== Effect of three days of nitrogen starvation on leaf lipids of wild-type Arabidopsis thaliana seedlings ==

Hydroponically grown Col-0 seedlings were moved either to medium lacking all nitrogen salts or to nitrogen-replete medium for their final three days, and leaves were harvested at 11 days. Nitrogen starvation induces autophagy and leads to breakdown of chloroplast components for nutrient recycling. Lipids were measured by direct-infusion tandem mass spectrometry.

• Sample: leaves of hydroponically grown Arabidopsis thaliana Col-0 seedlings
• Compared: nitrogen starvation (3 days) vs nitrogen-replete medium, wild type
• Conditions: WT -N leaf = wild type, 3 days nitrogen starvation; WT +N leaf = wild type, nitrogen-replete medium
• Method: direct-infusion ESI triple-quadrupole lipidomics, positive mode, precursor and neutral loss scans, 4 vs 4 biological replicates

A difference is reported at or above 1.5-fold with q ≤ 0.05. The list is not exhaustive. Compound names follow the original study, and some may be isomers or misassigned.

Of 145 compounds compared, none was higher and 11 lower in “WT -N leaf” than in “WT +N leaf”.

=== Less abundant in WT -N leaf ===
PE 42:4: 11-fold, q=0.01; MGDG 34:2: 4.1-fold, q=0.0005; MGDG 34:1: 3-fold, q=0.02; MGDG 38:6: 3-fold, q=0.01; MGDG 34:3: 2.4-fold, q=0.008; MGDG 34:4: 2.1-fold, q=0.01; PG 34:4: 2.1-fold, q=0.006; MGDG 34:6: 2-fold, q=0.006; MGDG 36:6: 2-fold, q=0.008; PG 32:1: 2-fold, q=0.04; MGDG 34:5: 1.8-fold, q=0.01.

The species that fall are mostly chloroplast lipids: several MGDG species and the thylakoid phosphatidylglycerols PG 34:4 and PG 32:1. This fits dismantling of thylakoid membranes during starvation-induced leaf yellowing. A similar shift is seen in starved leaves of the two autophagy mutants.